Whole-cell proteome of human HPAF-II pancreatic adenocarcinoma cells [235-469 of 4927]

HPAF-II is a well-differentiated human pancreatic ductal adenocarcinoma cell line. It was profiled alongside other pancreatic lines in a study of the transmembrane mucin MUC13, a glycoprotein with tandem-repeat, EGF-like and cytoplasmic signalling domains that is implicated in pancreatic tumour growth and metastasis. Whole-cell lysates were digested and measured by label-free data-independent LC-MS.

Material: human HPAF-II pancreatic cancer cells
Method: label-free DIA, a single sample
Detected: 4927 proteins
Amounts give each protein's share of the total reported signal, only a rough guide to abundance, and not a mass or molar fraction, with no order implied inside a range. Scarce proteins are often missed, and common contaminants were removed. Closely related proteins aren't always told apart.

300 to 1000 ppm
Gene,Accession,Description
AARS1,P49588,"Alanine--tRNA ligase, cytoplasmic"
ACADVL,P49748,"Very long-chain specific acyl-CoA dehydrogenase, mitochondrial"
ACLY,P53396,ATP-citrate synthase
ACTR3,P61158,Actin-related protein 3
AK2,P54819,"Adenylate kinase 2, mitochondrial"
AKR1B1,P15121,Aldo-keto reductase family 1 member B1
AKR1C1,Q04828,Aldo-keto reductase family 1 member C1
ALDH3A1,P30838,"Aldehyde dehydrogenase, dimeric NADP-preferring"
ALDH6A1,Q02252,"Methylmalonate-semialdehyde/malonate-semialdehyde dehydrogenase [acylating], mitochondrial"
ALDOC,P09972,Fructose-bisphosphate aldolase C
ALYREF,Q86V81,THO complex subunit 4
ANXA11,P50995,Annexin A11
AP2B1,P63010,AP-2 complex subunit beta
ARF3,P61204,ADP-ribosylation factor 3
ARHGDIA,P52565,Rho GDP-dissociation inhibitor 1
ARPC1B,O15143,Actin-related protein 2/3 complex subunit 1B
ARPC2,O15144,Actin-related protein 2/3 complex subunit 2
ARPC4,P59998,Actin-related protein 2/3 complex subunit 4
ATIC,P31939,Bifunctional purine biosynthesis protein ATIC
ATP1A1,P05023,Sodium/potassium-transporting ATPase subunit alpha-1
BLVRB,P30043,Flavin reductase (NADPH)
CALU,O43852,Calumenin
CAND1,Q86VP6,Cullin-associated NEDD8-dissociated protein 1
CAPN1,P07384,Calpain-1 catalytic subunit
CAPN2,P17655,Calpain-2 catalytic subunit
CAPNS1,P04632,Calpain small subunit 1
CAPZA1,P52907,F-actin-capping protein subunit alpha-1
CAPZB,P47756,F-actin-capping protein subunit beta
CCT5,P48643,T-complex protein 1 subunit epsilon
CCT6A,P40227,T-complex protein 1 subunit zeta
CCT7,Q99832,T-complex protein 1 subunit eta
CEACAM5,P06731,Cell adhesion molecule CEACAM5
CHMP2A,O43633,Charged multivesicular body protein 2a
CKAP4,Q07065,Cytoskeleton-associated protein 4
CNPY2,Q9Y2B0,Protein canopy homolog 2
COPB1,P53618,Coatomer subunit beta
COPB2,P35606,Coatomer subunit beta'
COPG1,Q9Y678,Coatomer subunit gamma-1
CRABP2,P29373,Cellular retinoic acid-binding protein 2
CS,O75390,"Citrate synthase, mitochondrial"
CSE1L,P55060,Exportin-2
CTNNA1,P35221,Catenin alpha-1
CTNND1,O60716,Catenin delta-1
CTSB,P07858,Cathepsin B
CTSD,P07339,Cathepsin D
DBI,P07108,Acyl-CoA-binding protein
DDB1,Q16531,DNA damage-binding protein 1
DDOST,P39656,Dolichyl-diphosphooligosaccharide--protein glycosyltransferase 48 kDa subunit
DDX5,P17844,Probable ATP-dependent RNA helicase DDX5
DHX15,O43143,ATP-dependent RNA helicase DHX15
DLD,P09622,"Dihydrolipoyl dehydrogenase, mitochondrial"
DPYSL2,Q16555,Dihydropyrimidinase-related protein 2
DSG2,Q14126,Desmoglein-2
DSTN,P60981,Destrin
DYNLL2,Q96FJ2,"Dynein light chain 2, cytoplasmic"
ECHS1,P30084,"Enoyl-CoA hydratase, mitochondrial"
EEF1B2,P24534,Elongation factor 1-beta
EGFR,P00533,Epidermal growth factor receptor
EHD1,Q9H4M9,EH domain-containing protein 1
EIF2S1,P05198,Eukaryotic translation initiation factor 2 subunit 1
EIF2S2,P20042,Eukaryotic translation initiation factor 2 subunit 2
EIF2S3,P41091,Eukaryotic translation initiation factor 2 subunit 3
EIF3B,P55884,Eukaryotic translation initiation factor 3 subunit B
EIF3C,Q99613,Eukaryotic translation initiation factor 3 subunit C
EIF3L,Q9Y262,Eukaryotic translation initiation factor 3 subunit L
EIF4G1,Q04637,Eukaryotic translation initiation factor 4 gamma 1
EIF4H,Q15056,Eukaryotic translation initiation factor 4H
EPHX1,P07099,Epoxide hydrolase 1
ERP29,P30040,Endoplasmic reticulum resident protein 29
ETFA,P13804,"Electron transfer flavoprotein subunit alpha, mitochondrial"
ETFB,P38117,Electron transfer flavoprotein subunit beta
FAM3C,Q92520,Protein FAM3C
FKBP4,Q02790,Peptidyl-prolyl cis-trans isomerase FKBP4
G6PD,P11413,Glucose-6-phosphate 1-dehydrogenase
GARS1,P41250,Glycine--tRNA ligase
GART,P22102,Trifunctional purine biosynthetic protein adenosine-3
GCN1,Q92616,Stalled ribosome sensor GCN1
GDA,Q9Y2T3,Guanine deaminase
GLUD1,P00367,"Glutamate dehydrogenase 1, mitochondrial"
GMPS,P49915,GMP synthase [glutamine-hydrolyzing]
GPD2,P43304,"Glycerol-3-phosphate dehydrogenase, mitochondrial"
GPI,P06744,Glucose-6-phosphate isomerase
GSN,P06396,Gelsolin
GSR,P00390,"Glutathione reductase, mitochondrial"
GTF2I,P78347,General transcription factor II-I
H1-0,P07305,Histone H1.0
H3-7,Q5TEC6,Histone H3-7
HADHA,P40939,"Trifunctional enzyme subunit alpha, mitochondrial"
HADHB,P55084,"Trifunctional enzyme subunit beta, mitochondrial"
HM13,Q8TCT9,Signal peptide peptidase
HMGA1,P17096,High mobility group protein HMG-I/HMG-Y
HMGB2,P26583,High mobility group protein B2
HNRNPR,O43390,Heterogeneous nuclear ribonucleoprotein R
HNRNPUL2,Q1KMD3,Heterogeneous nuclear ribonucleoprotein U-like protein 2
HSD17B12,Q53GQ0,Very-long-chain 3-oxoacyl-CoA reductase
HYOU1,Q9Y4L1,Hypoxia up-regulated protein 1
IARS1,P41252,"Isoleucine--tRNA ligase, cytoplasmic"
IDH1,O75874,Isocitrate dehydrogenase [NADP] cytoplasmic
ILF3,Q12906,Interleukin enhancer-binding factor 3
IMMT,Q16891,MICOS complex subunit MIC60
IMPDH2,P12268,Inosine-5'-monophosphate dehydrogenase 2
ISG15,P05161,Ubiquitin-like protein ISG15
ITGA2,P17301,Integrin alpha-2
ITGB4,P16144,Integrin beta-4
ITPR3,Q14573,"Inositol 1,4,5-trisphosphate-gated calcium channel ITPR3"
JUP,P14923,Junction plakoglobin
KARS1,Q15046,Lysine--tRNA ligase
KHSRP,Q92945,Far upstream element-binding protein 2
KIF5B,P33176,Kinesin-1 heavy chain
KPNB1,Q14974,Importin subunit beta-1
KTN1,Q86UP2,Kinectin
LASP1,Q14847,LIM and SH3 domain protein 1
LGALS1,P09382,Galectin-1
LGALS3BP,Q08380,Galectin-3-binding protein
LIMA1,Q9UHB6,LIM domain and actin-binding protein 1
LMNB2,Q03252,Lamin-B2
LMO7,Q8WWI1,LIM domain only protein 7
LRRC59,Q96AG4,Leucine-rich repeat-containing protein 59
MACROH2A1,O75367,Core histone macro-H2A.1
MAPRE1,Q15691,Microtubule-associated protein RP/EB family member 1
MDH1,P40925,"Malate dehydrogenase, cytoplasmic"
MIF,P14174,Macrophage migration inhibitory factor
MKI67,P46013,Proliferation marker protein Ki-67
MYO1C,O00159,Unconventional myosin-Ic
NAMPT,P43490,Nicotinamide phosphoribosyltransferase
NPEPPS,P55786,Puromycin-sensitive aminopeptidase
NQO1,P15559,NAD(P)H dehydrogenase [quinone] 1
NUMA1,Q14980,Nuclear mitotic apparatus protein 1
OGDH,Q02218,2-oxoglutarate dehydrogenase complex component E1
PARK7,Q99497,Parkinson disease protein 7
PDCD6IP,Q8WUM4,Programmed cell death 6-interacting protein
PEBP1,P30086,Phosphatidylethanolamine-binding protein 1
PHB1,P35232,Prohibitin 1
PHB2,Q99623,Prohibitin-2
PLIN3,O60664,Perilipin-3
PNP,P00491,Purine nucleoside phosphorylase
POR,P16435,NADPH--cytochrome P450 reductase
PPP1CA,P62136,Serine/threonine-protein phosphatase PP1-alpha catalytic subunit
PPP2R1A,P30153,Serine/threonine-protein phosphatase 2A 65 kDa regulatory subunit A alpha isoform
PRDX2,P32119,Peroxiredoxin-2
PRDX3,P30048,"Thioredoxin-dependent peroxide reductase, mitochondrial"
PRDX5,P30044,"Peroxiredoxin-5, mitochondrial"
PRKCSH,P14314,Glucosidase 2 subunit beta
PRPF8,Q6P2Q9,Pre-mRNA-processing-splicing factor 8
PSMA1,P25786,Proteasome subunit alpha type-1
PSMA3,P25788,Proteasome subunit alpha type-3
PSMA6,P60900,Proteasome subunit alpha type-6
PSMA7,O14818,Proteasome subunit alpha type-7
PSMB5,P28074,Proteasome subunit beta type-5
PSMD1,Q99460,26S proteasome non-ATPase regulatory subunit 1
PSMD2,Q13200,26S proteasome non-ATPase regulatory subunit 2
PTMA,P06454,Prothymosin alpha
RAB10,P61026,Ras-related protein Rab-10
RAB14,P61106,Ras-related protein Rab-14
RAB2A,P61019,Ras-related protein Rab-2A
RALY,Q9UKM9,RNA-binding protein Raly
RANBP1,P43487,Ran-specific GTPase-activating protein
RARS1,P54136,"Arginine--tRNA ligase, cytoplasmic"
RBBP7,Q16576,Histone-binding protein RBBP7
RBP1,P09455,Retinol-binding protein 1
RCC1,P18754,Regulator of chromosome condensation
RHOA,P61586,Transforming protein RhoA
RPL10,P27635,Large ribosomal subunit protein uL16
RPL10A,P62906,Large ribosomal subunit protein uL1
RPL11,P62913,Large ribosomal subunit protein uL5
RPL13A,P40429,Large ribosomal subunit protein uL13
RPL15,P61313,Large ribosomal subunit protein eL15
RPL17,P18621,Large ribosomal subunit protein uL22
RPL18,Q07020,Large ribosomal subunit protein eL18
RPL19,P84098,Large ribosomal subunit protein eL19
RPL23,P62829,Large ribosomal subunit protein uL14
RPL23A,P62750,Large ribosomal subunit protein uL23
RPL24,P83731,Large ribosomal subunit protein eL24
RPL26,P61254,Large ribosomal subunit protein uL24
RPL27,P61353,Large ribosomal subunit protein eL27
RPL28,P46779,Large ribosomal subunit protein eL28
RPL30,P62888,Large ribosomal subunit protein eL30
RPL34,P49207,Large ribosomal subunit protein eL34
RPL35A,P18077,Large ribosomal subunit protein eL33
RPL8,P62917,Large ribosomal subunit protein uL2
RPL9,P32969,Large ribosomal subunit protein uL6
RPS10,P46783,Small ribosomal subunit protein eS10
RPS13,P62277,Small ribosomal subunit protein uS15
RPS14,P62263,Small ribosomal subunit protein uS11
RPS15A,P62244,Small ribosomal subunit protein uS8
RPS23,P62266,Small ribosomal subunit protein uS12
RPS28,P62857,Small ribosomal subunit protein eS28
RPS5,P46782,Small ribosomal subunit protein uS7
RPS6,P62753,Small ribosomal subunit protein eS6
RSL1D1,O76021,Ribosomal L1 domain-containing protein 1
RTN4,Q9NQC3,Reticulon-4
RUVBL1,Q9Y265,RuvB-like 1
RUVBL2,Q9Y230,RuvB-like 2
S100P,P25815,Protein S100-P
SEPTIN7,Q16181,Septin-7
SEPTIN9,Q9UHD8,Septin-9
SERPINB6,P35237,Serpin B6
SERPINH1,P50454,Serpin H1
SET,Q01105,Protein SET
SF3B1,O75533,Splicing factor 3B subunit 1
SF3B2,Q13435,Splicing factor 3B subunit 2
SF3B3,Q15393,Splicing factor 3B subunit 3
SLC25A24,Q6NUK1,Mitochondrial adenyl nucleotide antiporter SLC25A24
SND1,Q7KZF4,Staphylococcal nuclease domain-containing protein 1
SNRNP200,O75643,U5 small nuclear ribonucleoprotein 200 kDa helicase
SNRPB,P14678,Small nuclear ribonucleoprotein-associated proteins B and B'
SNRPD2,P62316,Small nuclear ribonucleoprotein Sm D2
SP100,P23497,Nuclear autoantigen Sp-100
SQOR,Q9Y6N5,"Sulfide:quinone oxidoreductase, mitochondrial"
SRSF1,Q07955,Serine/arginine-rich splicing factor 1
SRSF7,Q16629,Serine/arginine-rich splicing factor 7
SSB,P05455,Lupus La protein
SUPT16H,Q9Y5B9,FACT complex subunit SPT16
TACSTD2,P09758,Tumor-associated calcium signal transducer 2
TARS1,P26639,"Threonine--tRNA ligase 1, cytoplasmic"
TCP1,P17987,T-complex protein 1 subunit alpha
TMEM63A,O94886,Mechanosensitive cation channel TMEM63A
TMPO,P42166,"Lamina-associated polypeptide 2, isoform alpha"
TMSB10,P63313,Thymosin beta-10
TPM4,P67936,Tropomyosin alpha-4 chain
TPR,P12270,Nucleoprotein TPR
TPT1,P13693,Translationally-controlled tumor protein
TRAP1,Q12931,"Heat shock protein 75 kDa, mitochondrial"
TRIM28,Q13263,Transcription intermediary factor 1-beta
TRIM4,Q9C037,E3 ubiquitin-protein ligase TRIM4
TUBB,P07437,Tubulin beta chain
U2AF2,P26368,Splicing factor U2AF 65 kDa subunit
UGDH,O60701,UDP-glucose 6-dehydrogenase
UQCRC2,P22695,"Cytochrome b-c1 complex subunit 2, mitochondrial"
VARS1,P26640,Valine--tRNA ligase
VDAC3,Q9Y277,Non-selective voltage-gated ion channel VDAC3
VIL1,P09327,Villin-1
XPO1,O14980,Exportin-1
YARS1,P54577,"Tyrosine--tRNA ligase, cytoplasmic"
YBX1,P67809,Y-box-binding protein 1